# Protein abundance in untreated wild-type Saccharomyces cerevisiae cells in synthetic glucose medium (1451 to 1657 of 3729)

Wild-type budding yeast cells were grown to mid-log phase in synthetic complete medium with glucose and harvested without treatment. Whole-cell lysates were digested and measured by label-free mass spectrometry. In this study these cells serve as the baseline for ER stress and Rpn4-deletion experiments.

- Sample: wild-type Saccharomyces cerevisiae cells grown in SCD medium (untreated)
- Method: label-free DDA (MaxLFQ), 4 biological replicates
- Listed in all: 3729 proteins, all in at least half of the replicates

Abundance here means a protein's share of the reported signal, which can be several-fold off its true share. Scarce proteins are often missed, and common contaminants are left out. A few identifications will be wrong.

Mitochondrial hydrolase YKR070W (YKR070W) [P36151]: 32 ppm; V-type proton ATPase subunit e (VMA9) [Q3E7B6]: 32 ppm; GPI transamidase component GPI16 (GPI16) [P38875]: 32 ppm; Pantoate--beta-alanine ligase (PAN6) [P40459]: 32 ppm; Chromatin structure-remodeling complex subunit RSC9 (RSC9) [Q03124]: 32 ppm; Oxysterol-binding protein homolog 2 (OSH2) [Q12451]: 32 ppm; Ribosome maturation protein SDO1 (SDO1) [Q07953]: 32 ppm; Alpha-1,3/1,6-mannosyltransferase ALG2 (ALG2) [P43636]: 32 ppm.
Protein transport protein SBH2 (SBH2) [P52871]: 32 ppm; Ornithine aminotransferase (CAR2) [P07991]: 32 ppm; Small ribosomal subunit protein mS46 (RSM28) [Q03430]: 32 ppm; Exosome complex component RRP4 (RRP4) [P38792]: 32 ppm; ER-derived vesicles protein ERV29 (ERV29) [P53337]: 31 ppm; Signal peptidase complex subunit 3 (SPC3) [Q12133]: 31 ppm; Phosphopantothenate--cysteine ligase CAB2 (CAB2) [P40506]: 31 ppm; NADPH-dependent methylglyoxal reductase GRE2 (GRE2) [Q12068]: 31 ppm.
Glutathione S-transferase 1 (GTT1) [P40582]: 31 ppm; mRNA-capping enzyme subunit alpha (CEG1) [Q01159]: 31 ppm; Iron transport multicopper oxidase FET5 (FET5) [P43561]: 31 ppm; Protein-lysine N-methyltransferase EFM4 (EFM4) [P40516]: 31 ppm; MAP kinase kinase PBS2 (PBS2) [P08018]: 31 ppm; Protein PAR32 (PAR32) [Q12515]: 31 ppm; ATPase histone chaperone YTA7 (YTA7) [P40340]: 31 ppm; Altered inheritance of mitochondria protein 21 (AIM21) [P40563]: 31 ppm.
tRNA acetyltransferase TAN1 (TAN1) [P53072]: 31 ppm; Protein RER1 (RER1) [P25560]: 31 ppm; Actin patches distal protein 1 (APD1) [P38281]: 31 ppm; Glyoxylate reductase 1 (GOR1) [P53839]: 31 ppm; Glutathione-independent glyoxalase HSP31 (HSP31) [Q04432]: 31 ppm; ER-derived vesicles protein ERV14 (ERV14) [P53173]: 31 ppm; Nucleoporin NUP100/NSP100 (NUP100) [Q02629]: 31 ppm; Protein RFS1 (RFS1) [P38234]: 31 ppm.
S-adenosylmethionine permease SAM3 (SAM3) [Q08986]: 31 ppm; Ribosome biogenesis protein RLP24 (RLP24) [Q07915]: 31 ppm; Chitin synthase 3 (CHS3) [P29465]: 31 ppm; Large ribosomal subunit protein mL46 (MRPL17) [P36528]: 31 ppm; Lanosterol synthase ERG7 (ERG7) [P38604]: 31 ppm; AP-1 complex subunit beta-1 (APL2) [P36000]: 31 ppm; Ribosome biogenesis protein ENP2 (ENP2) [P48234]: 31 ppm; Nucleoporin NUP53 (NUP53) [Q03790]: 30 ppm.
SED5-binding protein 2 (SFB2) [P53953]: 30 ppm; Phosphorelay intermediate protein YPD1 (YPD1) [Q07688]: 30 ppm; rRNA-processing protein EFG1 (EFG1) [Q3E705]: 30 ppm; Histone chaperone ASF1 (ASF1) [P32447]: 30 ppm; Nuclear cap-binding protein subunit 2 (CBC2) [Q08920]: 30 ppm; Polyamine transporter 1 (TPO1) [Q07824]: 30 ppm; UPF0587 protein YCR090C (YCR090C) [P25654]: 30 ppm; Uroporphyrinogen decarboxylase (HEM12) [P32347]: 30 ppm.
THO complex subunit 2 (THO2) [P53552]: 30 ppm; Glucosamine 6-phosphate N-acetyltransferase (GNA1) [P43577]: 30 ppm; Transcriptional regulator URE2 (URE2) [P23202]: 30 ppm; Probable alpha-1,6-mannosyltransferase MNN10 (MNN10) [P50108]: 30 ppm; Histone acetyltransferase type B catalytic subunit (HAT1) [Q12341]: 30 ppm; Oxaloacetate tautomerase FMP41, mitochondrial (FMP41) [P53889]: 30 ppm; U3 small nucleolar RNA-associated protein 25 (UTP25) [P40498]: 30 ppm; Dolichyl-diphosphooligosaccharide--protein glycosyltransferase subunit SWP1 (SWP1) [Q02795]: 30 ppm.
Calcium/calmodulin-dependent protein kinase II (CMK2) [P22517]: 30 ppm; tRNA threonylcarbamoyladenosine dehydratase 1 (TCD1) [P38756]: 30 ppm; DNA polymerase alpha-binding protein (CTF4) [Q01454]: 30 ppm; ATP-dependent RNA helicase DBP10 (DBP10) [Q12389]: 30 ppm; Protein LTV1 (LTV1) [P34078]: 30 ppm; Nucleolar complex-associated protein 3 (NOC3) [Q07896]: 30 ppm; CDP-diacylglycerol--serine O-phosphatidyltransferase (CHO1) [P08456]: 30 ppm; Hsp70/Hsp90 co-chaperone CNS1 (CNS1) [P33313]: 29 ppm.
Protein LSO2 (LSO2) [Q3E772]: 29 ppm; Golgi SNAP receptor complex member 1 (GOS1) [P38736]: 29 ppm; LAS seventeen-binding protein 1 (LSB1) [P53281]: 29 ppm; Adenylate kinase isoenzyme 6 homolog FAP7 (FAP7) [Q12055]: 29 ppm; Branched-chain-amino-acid aminotransferase, cytosolic (BAT2) [P47176]: 29 ppm; Cytoplasmic export protein 1 (CEX1) [Q12453]: 29 ppm; High-affinity hexose transporter HXT7 (HXT7/HXT6) [P39004]: 29 ppm; Histone deacetylase RPD3 (RPD3) [P32561]: 29 ppm.
Altered inheritance of mitochondria protein 6 (AIM6) [Q07716]: 29 ppm; Ribosome quality control complex subunit 2 (RQC2) [Q12532]: 29 ppm; Altered inheritance rate of mitochondria protein 29 (AIM29) [P36154]: 29 ppm; Oligoribonuclease, mitochondrial (REX2) [P54964]: 29 ppm; Nucleolar complex protein 14 (NOP14) [Q99207]: 29 ppm; ADP-ribosylation factor GTPase-activating protein effector protein 2 (AGE2) [P40529]: 29 ppm; Signal recognition particle subunit SRP21 (SRP21) [P32342]: 29 ppm; Sphingoid long chain base kinase 4 (LCB4) [Q12246]: 29 ppm.
Meiotic mRNA stability protein kinase SSN3 (SSN3) [P39073]: 29 ppm; Nonsense-mediated mRNA decay protein 5 (NMD5) [P46970]: 29 ppm; Protein phosphatase 2C homolog 7, mitochondrial (PTC7) [P38797]: 29 ppm; Ribonucleotide reductase inhibitor protein SML1 (SML1) [Q04964]: 29 ppm; Valine/tyrosine/tryptophan amino-acid permease 1 (TAT1) [P38085]: 29 ppm; ATP-dependent RNA helicase DBP7 (DBP7) [P36120]: 29 ppm; Translation machinery-associated protein 16 (TMA16) [Q08687]: 29 ppm; Nucleoporin NUP116/NSP116 (NUP116) [Q02630]: 29 ppm.
tRNA-dihydrouridine(16/17) synthase [NAD(P)(+)] (DUS1) [P53759]: 29 ppm; Uncharacterized protein YMR295C (YMR295C) [Q03559]: 29 ppm; Protein interacting with Hsp90 1 (PIH1) [P38768]: 29 ppm; Small ribosomal subunit protein uS9m (MRPS9) [P38120]: 29 ppm; Ribosome assembly protein 1 (RIA1) [P53893]: 29 ppm; Uncharacterized protein YKL063C (YKL063C) [P35725]: 29 ppm; Sodium/potassium exporting P-type ATPase 2 (ENA2/ENA5) [Q01896]: 29 ppm; Nucleotide exchange factor SIL1 (SIL1) [Q08199]: 29 ppm.
Chromatin structure-remodeling complex protein RSC58 (RSC58) [Q07979]: 29 ppm; Uncharacterized protein YGR266W (YGR266W) [P53326]: 28 ppm; Mannan polymerase I complex VAN1 subunit (VAN1) [P23642]: 28 ppm; Uncharacterized WD repeat-containing protein YNL035C (YNL035C) [P53962]: 28 ppm; Ubiquitin carboxyl-terminal hydrolase 15 (UBP15) [P50101]: 28 ppm; Elongation factor 1 alpha-like protein (HBS1) [P32769]: 28 ppm; Putative oxidoreductase TDA3 (TDA3) [P38758]: 28 ppm; DNA damage response protein kinase DUN1 (DUN1) [P39009]: 28 ppm.
2-deoxyglucose-6-phosphate phosphatase 2 (DOG2) [P38773]: 28 ppm; Cell wall mannoprotein CIS3 (CIS3) [P47001]: 28 ppm; Large ribosomal subunit protein mL38 (MRPL35) [Q06678]: 28 ppm; Translation machinery-associated protein 17 (TMA17) [Q12513]: 28 ppm; Low-affinity phosphate transporter PHO91 (PHO91) [P27514]: 28 ppm; Ribosomal RNA-processing protein 15 (RRP15) [Q06511]: 28 ppm; Folic acid synthesis protein FOL1 (FOL1) [P53848]: 28 ppm; Exosome complex component MTR3 (MTR3) [P48240]: 28 ppm.
Cell wall protein CWP1 (CWP1) [P28319]: 28 ppm; Inosine-5'-monophosphate dehydrogenase 2 (IMD2) [P38697]: 28 ppm; Protein YGP1 (YGP1) [P38616]: 28 ppm; Nuclear polyadenylated RNA-binding protein 3 (NAB3) [P38996]: 28 ppm; Resistance to glucose repression protein 1 (REG1) [Q00816]: 28 ppm; Serine/threonine-protein kinase SCH9 (SCH9) [P11792]: 27 ppm; Large ribosomal subunit protein uL1m (MRPL1) [Q04599]: 27 ppm; Methylenetetrahydrofolate reductase 1 (MET12) [P46151]: 27 ppm.
Apurinic-apyrimidinic endonuclease 1 (APN1) [P22936]: 27 ppm; Histidine protein methyltransferase 1 (HPM1) [P40481]: 27 ppm; Phosphoglucomutase 2 (PGM2) [P37012]: 27 ppm; Vacuolar protein sorting-associated protein 4 (VPS4) [P52917]: 27 ppm; Glycerol-1-phosphate phosphohydrolase 2 (GPP2) [P40106]: 27 ppm; Vacuolar basic amino acid transporter 4 (VBA4) [Q04602]: 27 ppm; Protein EFR3 (EFR3) [Q03653]: 27 ppm; Peroxisomal membrane protein PMP27 (PEX11) [Q12462]: 27 ppm.
Protein ISD11 (ISD11) [Q6Q560]: 27 ppm; Replication factor C subunit 1 (RFC1) [P38630]: 27 ppm; Uncharacterized protein YIL002W-A (YIL002W-A) [Q3E7Z5]: 27 ppm; Actin-related protein 4 (ARP4) [P80428]: 27 ppm; GRASP65 homolog protein 1 (GRH1) [Q04410]: 27 ppm; S-formylglutathione hydrolase (YJL068C) [P40363]: 27 ppm; Kynurenine formamidase (BNA7) [Q04066]: 27 ppm; Broad-range acid phosphatase DET1 (DET1) [Q99288]: 27 ppm.
Protein disulfide isomerase MPD2 (MPD2) [Q99316]: 27 ppm; Protein SNQ2 (SNQ2) [P32568]: 27 ppm; Ribosomal RNA-processing protein 1 (RRP1) [P35178]: 27 ppm; Mannan polymerase II complex ANP1 subunit (ANP1) [P32629]: 27 ppm; Epsin-1 (ENT1) [Q12518]: 27 ppm; DNA-directed RNA polymerase III subunit RPC5 (RPC37) [P36121]: 26 ppm; Large ribosomal subunit protein mL50 (MRPL13) [Q02204]: 26 ppm; Mitochondrial escape protein 2 (YME2) [P32843]: 26 ppm.
ADP-ribosylation factor 2 (ARF2) [P19146]: 26 ppm; SAGA complex/NuA4 acetyltransferase complex subunit TRA1 (TRA1) [P38811]: 26 ppm; Decapping nuclease RAI1 (RAI1) [P53063]: 26 ppm; Small ribosomal subunit protein mS27 (MRP13) [P12686]: 26 ppm; UPF0743 protein YCR087C-A (YCR087C-A) [P37263]: 26 ppm; Histone acetyltransferase type B subunit 2 (HAT2) [P39984]: 26 ppm; Serine/arginine (SR)-type shuttling mRNA binding protein HRB1 (HRB1) [P38922]: 26 ppm; NAD-dependent histone deacetylase SIR2 (SIR2) [P06700]: 26 ppm.
Alcohol O-acetyltransferase 2 (ATF2) [P53296]: 26 ppm; Protein ATP12, mitochondrial (ATP12) [P22135]: 26 ppm; Mitochondrial FAD-linked sulfhydryl oxidase ERV1 (ERV1) [P27882]: 26 ppm; Low molecular weight phosphotyrosine protein phosphatase (LTP1) [P40347]: 26 ppm; Phosducin-like protein 2 (PLP2) [Q12017]: 26 ppm; Transcription initiation factor IIF subunit alpha (TFG1) [P41895]: 26 ppm; t-SNARE VTI1 (VTI1) [Q04338]: 26 ppm; tRNA wybutosine-synthesizing protein 3 (TYW3) [P53177]: 26 ppm.
Protein PAM1 (PAM1) [P37304]: 26 ppm; Uncharacterized protein YPR063C (YPR063C) [Q12160]: 26 ppm; Epsin-5 (ENT5) [Q03769]: 26 ppm; Protein PAL1 (PAL1) [Q05518]: 26 ppm; Regulator of Ty1 transposition protein 102 (RTT102) [P53330]: 26 ppm; Heme A synthase COX15 (COX15) [P40086]: 26 ppm; ER-retained PMA1-suppressing protein 1 (EPS1) [P40557]: 26 ppm; Actin-related protein 7 (ARP7) [Q12406]: 26 ppm.
LSM complex subunit LSM7 (LSM7) [P53905]: 26 ppm; Proteasome chaperone 1 (PBA1) [Q05778]: 26 ppm; Peptidyl-prolyl cis-trans isomerase CYP7 (CPR7) [P47103]: 26 ppm; Serine/threonine-protein kinase TOR1 (TOR1) [P35169]: 26 ppm; Myo-inositol transporter 1 (ITR1) [P30605]: 26 ppm; Suppressor of mar1-1 protein (SUM1) [P46676]: 26 ppm; Transposon Ty1-PR1 Gag polyprotein (TY1A-PR1/TY1A-A/TY1A-DR4/…) [P0CX58]: 26 ppm; Small ribosomal subunit protein mS35 (RSM24) [Q03976]: 25 ppm.
AP-3 complex subunit mu (APM3) [P38153]: 25 ppm; Fumarate reductase 2 (OSM1) [P21375]: 25 ppm; Thymidylate synthase (CDC21) [P06785]: 25 ppm; ARF guanine-nucleotide exchange factor 2 (GEA2) [P39993]: 25 ppm; Alpha-1,2-mannosyltransferase ALG9 (ALG9) [P53868]: 25 ppm; Phospholipid-transporting ATPase DNF1 (DNF1) [P32660]: 25 ppm; tRNA (carboxymethyluridine(34)-5-O)-methyltransferase (TRM9) [P49957]: 25 ppm; Adenylyltransferase and sulfurtransferase UBA4 (UBA4) [P38820]: 25 ppm.
DNA-directed RNA polymerase II subunit RPB7 (RPB7) [P34087]: 25 ppm; Probable mannosyltransferase KTR4 (KTR4) [P38131]: 25 ppm; Atypical kinase COQ8, mitochondrial (COQ8) [P27697]: 25 ppm; Thiamine pyrophosphokinase (THI80) [P35202]: 25 ppm; U3 small nucleolar ribonucleoprotein protein LCP5 (LCP5) [P40079]: 25 ppm; Signal transduction protein MDG1 (MDG1) [P53885]: 25 ppm; Protein phosphatase 2C homolog 3 (PTC3) [P34221]: 25 ppm; Ferulic acid decarboxylase 1 (FDC1) [Q03034]: 25 ppm.
Negative cofactor 2 complex subunit beta (NCB2) [Q92317]: 25 ppm; Eisosome protein SEG1 (SEG1) [Q04279]: 25 ppm; Phospholipid-transporting ATPase DNF2 (DNF2) [Q12675]: 25 ppm; EKC/KEOPS complex subunit CGI121 (CGI121) [Q03705]: 25 ppm; Damage response protein 1 (DAP1) [Q12091]: 25 ppm; Uncharacterized membrane protein TOS7 (TOS7) [Q08157]: 25 ppm; Small ribosomal subunit protein mS23 (RSM25) [P40496]: 25 ppm; Elongator complex protein 5 (IKI1) [P38874]: 24 ppm.
Suppressor protein SRP40 (SRP40) [P32583]: 24 ppm; Chromatin structure-remodeling complex protein RSC3 (RSC3) [Q06639]: 24 ppm; AP-3 complex subunit beta (APL6) [P46682]: 24 ppm; Alcohol dehydrogenase 5 (ADH5) [P38113]: 24 ppm; Hexaprenyl pyrophosphate synthase, mitochondrial (COQ1) [P18900]: 24 ppm; Uridine permease (FUI1) [P38196]: 24 ppm; Structural maintenance of chromosomes protein 1 (SMC1) [P32908]: 24 ppm.